Negative-mode lipidome of the basal ganglia in aged C57BL/6N mice

Basal ganglia tissue, collected as caudate putamen and basal forebrain, was taken from PBS-perfused male and female C57BL/6N mice aged 92 weeks as part of a ten-region brain atlas. Lipids were extracted with methanol and methyl tert-butyl ether and measured by reversed-phase LC-MS in negative ion mode.

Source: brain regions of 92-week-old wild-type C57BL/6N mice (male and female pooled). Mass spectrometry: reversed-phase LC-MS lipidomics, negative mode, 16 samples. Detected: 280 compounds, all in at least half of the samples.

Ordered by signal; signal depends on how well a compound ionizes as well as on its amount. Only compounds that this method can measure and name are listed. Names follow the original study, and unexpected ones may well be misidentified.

metabolite,detected_in
FA 18:0,16/16
Arachidonic acid,16/16
PE 18:0_22:6,16/16
PI 18:0_20:4,16/16
PE 18:0_20:4,16/16
PE O-36:3 or PE P-36:2,16/16
GlcCer 18:1;O2/24:1,16/16
Cer 36:1;O2,16/16
PS 18:0_22:6,16/16
PE O-40:7,16/16
Docosahexaenoic acid,16/16
PE P-36:1 or PE O-36:2,16/16
PC 34:1,16/16
PE 18:0_18:1,16/16
PE O-41:2 or PE P-41:1,16/16
PE O-38:3 or PE P-38:2,16/16
PS 18:0_18:1,16/16
PE P-38:4 or PE O-38:5,16/16
PE O-38:6 or PE P-38:5,16/16
PE P-34:1 or PE O-34:2,16/16
PE O-40:8 or PE P-40:7,16/16
PE O-38:2 or PE P-38:1,16/16
PE O-40:6 or PE P-40:5,16/16
PE 18:0_22:4,16/16
PI 16:0_20:4,16/16
PE 18:1_18:1,16/16
PE 16:0_18:1,16/16
PE 18:1_20:4,16/16
PE O-38:5 or PE P-38:4,16/16
PE 18:1_22:6,16/16
PI 18:1_20:4,16/16
PE O-36:5 or PE P-36:4,16/16
PC 38:6,16/16
FA 22:4,16/16
GlcCer 18:1;O2/22:0,16/16
PI 16:0_18:1,16/16
PC 36:4,16/16
FA 20:1,16/16
Cer 42:2;O2,16/16
PS 18:0_20:4,16/16
PS 18:1_18:1,16/16
PC 38:4,16/16
PG 16:0_18:1,16/16
GlcCer 41:1;O2,16/16
Linoleic acid,16/16
PC 36:2,16/16
Cer 38:1;O2,16/16
SM 42:2;O2,16/16
Margaric acid,16/16
PI 16:0_20:1,16/16
Palmitoleic acid,16/16
Arachidic acid,16/16
LPE 20:4,16/16
PI 18:0_22:4,16/16
PC 34:2,16/16
Dihomo-gamma-linolenic acid,16/16
PE 22:4_22:6,16/16
PG 22:6_22:6,16/16
PE O-40:3 or PE P-40:2,16/16
PS 16:0_18:1,16/16
PE O-16:0_20:4,16/16
PE 16:0_22:4,16/16
PI 18:0_22:6,16/16
PE 18:0_20:1,16/16
PE O-18:0_20:4,16/16
PE O-16:0_18:1,16/16
FA 24:0,16/16
PI 16:0_22:6,16/16
GlcCer 38:1;O2,16/16
PG 18:0_20:4,16/16
LPE 22:4,16/16
PE P-40:5 or PE O-40:6,16/16
PE 18:1_20:1,16/16
PS 16:0_22:5,16/16
PE O-39:7 or PE P-39:6,16/16
PE O-34:1 or PE P-34:0,16/16
OxPS 18:0_20:5+3O,16/16
Cer 34:1;O2,16/16
PE O-18:0_22:4,16/16
PE O-18:0_18:1,16/16
PE O-16:0_22:4,16/16
PE P-38:3 or PE O-38:4,16/16
Nervonic acid,16/16
Erucic acid,16/16
PE 18:1_20:2 or PE 20:1_18:2,16/16
Behenic acid,16/16
PE O-34:3 or PE P-34:2,16/16
PE O-36:2 or PE P-36:1,16/16
Lauric acid,16/16
SM 36:2;O2,16/16
PE 18:0_22:5,16/16
Pentadecylic acid,16/16
PE O-42:7 or PE P-42:6,16/16
PE O-42:6 or PE P-42:5,16/16
Cer 40:1;O2,16/16
PS 18:0_20:3,16/16
PE O-40:7 or PE P-40:6,16/16
PE 20:1_20:4,16/16
PG 16:0_20:4,16/16
PE O-40:2 or PE P-40:1,16/16
PE O-42:5 or PE P-42:4,16/16
PE O-18:0_20:1,16/16
PC O-34:1,16/16
PG 16:0_16:0,16/16
PE O-35:2 or PE P-35:1,16/16
SM 38:1;O2,16/16
GlcCer 34:2;O2,16/16
PC O-34:2,16/16
FA 20:2,16/16
PE O-40:5 or PE P-40:4,16/16
FA 20:3,16/16
Cholesterol sulfate,16/16
PE O-32:1 or PE P-32:0,16/16
PS 18:0_22:5,16/16
LPI 18:0,16/16
PE 20:0_20:4,16/16
FA 23:0,16/16
PS 22:6_22:6,16/16
PE P-40:4 or PE O-40:5,16/16
PS 18:0_20:1,15/16
FA 9:0,16/16
PE O-38:4 or PE P-38:3,16/16
PE 17:0_22:6,16/16
FA 17:1,16/16
PE 16:0_16:0,16/16
PI 16:0_16:0,16/16
PS 40:7,16/16
PE O-37:3 or PE P-37:2,16/16
PC 38:2,16/16
PE O-40:9 or PE P-40:8,16/16
PE O-39:5 or PE P-39:4,16/16
FA 22:5,16/16
FA 19:0,16/16
PE 18:2_20:4,16/16
OxPE 18:1_20:3+1O,16/16
PE 34:2,16/16
PC 40:4,16/16
PE O-37:5 or PE P-37:4,16/16
PE O-42:8 or PE P-42:7,16/16
PE O-37:2 or PE P-37:1,16/16
FA 24:4,16/16
Cerotic acid,16/16
PS 18:1_20:1,16/16
PE O-42:3 or PE P-42:2,16/16
PE O-32:2 or PE P-32:1,16/16
PE O-40:4 or PE P-40:3,16/16
PI 17:0_20:4,16/16
PE O-38:7 or PE P-38:6,16/16
PI 18:0_18:2,16/16
PG 20:4_22:6,16/16
PG 18:0_18:1,16/16
PG 18:1_18:1,16/16
PS 18:1_22:1,15/16
PE 16:0_16:1,16/16
EPA,16/16
FA 19:1,16/16
PE 20:0_22:6,16/16
PE P-39:1 or PE O-39:2,16/16
FA 21:0,16/16
PI 18:1_22:6,16/16
PC 38:3,16/16
PE O-36:1 or PE P-36:0,16/16
PS 22:4_22:6,16/16
FA 22:3,16/16
FA 25:0,16/16
PS 17:0_18:1,16/16
Cer 40:2;O2,16/16
FA 26:1,16/16
PE 18:1_22:1,16/16
PS O-19:0_18:1,16/16
PI 16:0_20:3,16/16
PE 18:0_20:2,16/16
PE O-38:1 or PE P-38:0,16/16
PI 20:1_20:4,16/16
PE O-35:3 or PE P-35:2,16/16
PE 18:0_22:1,16/16
PG 18:1_20:4,16/16
LPI 20:4,16/16
Capric acid,16/16
LPG 18:1,16/16
PS 22:0_18:1,16/16
PS 18:1_24:1,16/16
PE O-18:0_16:0,16/16
PS 17:1_18:1,16/16
Cer 34:2;O2,16/16
PI 16:0_18:2,16/16
Montanic acid,16/16
PE O-22:2_22:4 or PE P-22:1_22:4,16/16
FA 24:6,16/16
FA 15:0,16/16
PE 20:4_22:4,16/16
PI 18:2_20:4,16/16
PI 18:0_20:1,16/16
PG 20:4_20:4,16/16
PE 18:1_18:3,16/16
PI O-18:1_20:4 or PI P-18:0_20:4,16/16
PG 16:0_22:6,16/16
PE O-37:7 or PE P-37:6,16/16
PC O-36:3,16/16
PS 16:0_20:4,16/16
PS 15:1_18:1,16/16
GM3 36:1;O2,16/16
LPI 16:0,16/16
PI O-16:0_20:4,16/16
PE 19:0_20:4,16/16
PE O-42:4 or PE P-42:3,16/16
SM 36:0;O2,16/16
PE 18:1_24:1,16/16
LPS 22:6,16/16
LPC 18:0,16/16
PS 20:1_22:6,16/16
PS 20:4_22:6,16/16
SM 40:1;O2,12/16
LPE 22:5,13/16
PE 17:1_18:1,16/16
PE 24:0_18:1,16/16
PE O-36:4 or PE P-36:3,16/16
PS O-18:1_22:6 or PS P-18:0_22:6,16/16
PG 18:0_22:6,16/16
FA 13:0,16/16
PI 20:4_20:4,16/16
PI O-18:2_20:4 or PI P-18:1_20:4,16/16
LPG 22:6,16/16
FA 22:2,16/16
PS 22:5_22:6,16/16
PI 16:0_20:5,16/16
PS 20:4_20:4,16/16
PG 18:1_18:2,16/16
LPS 18:0,16/16
PE O-36:6 or PE P-36:5,16/16
PE O-17:0_22:6,16/16
PE O-42:2 or PE P-42:1,15/16
PA 16:0_18:1,16/16
FA 24:5,16/16
PI O-18:0_20:4,16/16
PE O-33:2 or PE P-33:1,16/16
PG 17:0_18:1,14/16
PC O-36:5,16/16
Physeteric acid,15/16
PC O-36:4,16/16
PG 16:1_18:1,16/16
PI 19:0_20:4,16/16
PE 34:3,14/16
PE O-18:0_22:1,15/16
PI 20:3_20:4,16/16
PG 18:1_22:6,16/16
FA 18:2,16/16
PI 20:4_22:6,16/16
PE 18:1_19:1,16/16
FA 21:1,16/16
PE 23:0_18:1,15/16
Linolenic acid,16/16
SM 42:3;O2,16/16
PE 14:0_22:6,16/16
PE 36:0,16/16
FA 24:2,16/16
FA 11:0,16/16
PG 22:4_22:6,15/16
FA 15:1,15/16
Cer 42:1;O2,15/16
FA 18:5,14/16
LPS 18:1,12/16
PI O-16:0_22:6,16/16
PG 22:5_22:6,14/16
PS 41:6,14/16
PI 16:0_16:1,15/16
PE O-32:3 or PE P-32:2,10/16
FA 16:3,11/16
Cer 34:0;O2,15/16
Cer 40:0;O2,14/16
PE 20:1_20:2 or PE 18:1_22:2,16/16
PI 14:0_16:0,12/16
FA 16:2,12/16
PA 16:0_20:4,13/16
PG 16:0_17:0,11/16
Cer 32:1;O2,14/16
PE O-18:0_20:0,14/16
PI 17:0_22:6,11/16
PE O-38:8 or PE P-38:7,10/16
PE O-40:1 or PE P-40:0,10/16

Free stearic acid is especially prominent here, and it ionizes strongly in this mode. Docosahexaenoate- and arachidonate-bearing PE, PI and PS species follow. Ceramide 36:1 ranks higher than in several other regions.